Homo sapiens PGR (Progesterone receptor) [P06401]

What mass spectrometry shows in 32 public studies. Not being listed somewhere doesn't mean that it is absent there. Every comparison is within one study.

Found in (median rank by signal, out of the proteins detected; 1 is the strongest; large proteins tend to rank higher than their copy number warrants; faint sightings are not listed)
  tumor  no. 1300 of 6200 (1 study)
  MCF7 and T47D cells  no. 1500 of 7400 (1 study)
  ovarian tumor  no. 1500 of 6400 (1 study)
  T47D cells  no. 1400 of 4800 (7 studies, 480 to 2800)
  Ishikawa cells  no. 2200 of 6800 (1 study)
  breast  no. 2700 of 5900 (1 study)
  BT-474 cells  no. 2800 of 6100 (3 studies, 1400 to 3700)
  MCF-7 cells  no. 2700 of 5100 (4 studies, 940 to 5900)
  HCC1937 cells  no. 2400 of 4100 (1 study)
  prostate cancer cells  no. 3900 of 9600 (1 study)
  breast tumor  no. 2800 of 4900 (1 study)
  patient-derived tumoroids  no. 3500 of 6600 (1 study)
  luminal progenitor cells  no. 3400 of 5800 (1 study)
  SK-BR-3 cells  no. 3400 of 5600 (1 study)
  T-REx-293 cells  no. 4900 of 8900 (1 study)

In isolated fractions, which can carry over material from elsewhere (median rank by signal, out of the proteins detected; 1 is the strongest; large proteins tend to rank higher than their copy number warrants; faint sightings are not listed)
  T47D cells, mitochondria  no. 260 of 2100 (1 study)

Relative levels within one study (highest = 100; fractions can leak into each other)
  T47D cells 100, MCF7 cells 14, MDA-MB-157 cells 14, HCC1143 cells 7, down to SUM149PT cells 6

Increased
  human induced pluripotent stem cells 201B7 vs human dermal fibroblasts HDF1388 in culture | iPSC 201B7 vs parental dermal fibroblasts | 3.9-fold (n=3)
  left ventricular myocardial tissue of human adults | aortic valve stenosis vs mitral valve regurgitation | 6.6-fold (n=17)

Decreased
  adrenal gland tissue from children | adrenocortical tumour vs normal adrenal tissue | 1.9-fold (n=32)
  human BT474 breast cancer cells | 20 µM E2 vs untreated | 7.4-fold (n=4)
  human neural stem cells differentiated in culture for 14 days vs human neural stem cells in culture | 14 days of differentiation (PBS) vs undifferentiated | 2.2-fold (n=3)
  proliferative early-passage human IMR90 lung fibroblasts | serum starvation (0.01% FBS, 1 day) vs complete medium | quantified only in untreated (n=3)
  human MCF7 breast cancer cells | co-culture with MDA-MB-231 cells (24 h, Transwell) vs culture alone | 1.4-fold (n=3)
  human MCF7 breast cancer cells | long-term estrogen-deprived (LTED) vs parental, both serum-starved and unstimulated | quantified only in parental 0 min (n=3)
  human MCF7 breast cancer cells | tamoxifen-resistant (TAMR) vs parental, both serum-starved and unstimulated | quantified only in parental 0 min (n=3)
  human MCF7 breast cancer cells | long-term estrogen deprivation vs parental regular medium | 6.1-fold (n=3)
  human T47D breast cancer cells | FGF1 for 72 h vs untreated, FGFR2 knockout | 1.5-fold (n=3)

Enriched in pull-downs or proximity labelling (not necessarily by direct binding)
  anti-HA pull-downs from human T47DC42 breast cancer cells carrying Tet-inducible HA-tagged progesterone receptor | HA-tagged PR pull-down (doxycycline-induced, R5020-treated) vs uninduced control pull-down | 7.3-fold (n=6)
  anti-HA pull-downs from human T47DC42 breast cancer cells carrying Tet-inducible HA-tagged progesterone receptor | HA-tagged PR pull-down (doxycycline-induced, unliganded) vs uninduced control pull-down | 8-fold (n=6)

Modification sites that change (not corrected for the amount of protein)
  S202 phosphorylation (P06401): human BT-474 cells | 10% serum (10 min) vs untreated | 2.7-fold higher (n=4)
  S25 phosphorylation (P06401): human BT-474 cells | 10% serum (10 min) vs untreated | 3.4-fold higher (n=4)
  S294 phosphorylation (P06401): human BT-474 cells | 10% serum (10 min) vs untreated | 15-fold higher (n=4)
  S400 phosphorylation (P06401): human BT-474 cells | 10% serum (10 min) vs untreated | 1.6-fold higher (n=4)